Macaca mulatta CLTA, Clathrin light chain

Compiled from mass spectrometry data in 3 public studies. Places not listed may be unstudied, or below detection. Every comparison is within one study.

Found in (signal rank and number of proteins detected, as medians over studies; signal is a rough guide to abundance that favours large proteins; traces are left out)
  hypothalamus — #400 of 6100 (1 study)
  spleen — #510 of 6400 (1 study)
  thymus — #610 of 6800 (1 study)
  liver — #540 of 4900 (1 study)
  pituitary gland — #660 of 7200 (1 study)
  dorsolateral prefrontal cortex — #270 of 1100 (1 study)
  fallopian tube — #670 of 6400 (1 study)
  entorhinal cortex — #310 of 1300 (1 study)
  primary visual cortex — #300 of 1200 (1 study)
  stomach — #720 of 6600 (1 study)
  thyroid gland — #650 of 5000 (1 study)
  ovary — #640 of 4400 (1 study)
  uterus — #740 of 4800 (1 study)
  carotid artery — #800 of 4500 (1 study)
  femoral vein — #770 of 3300 (1 study)
  femoral artery — #820 of 3500 (1 study)

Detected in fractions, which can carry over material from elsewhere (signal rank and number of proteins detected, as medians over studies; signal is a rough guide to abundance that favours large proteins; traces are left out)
  prefrontal cortex, heat-stable fraction — #72 of 1200 (1 study)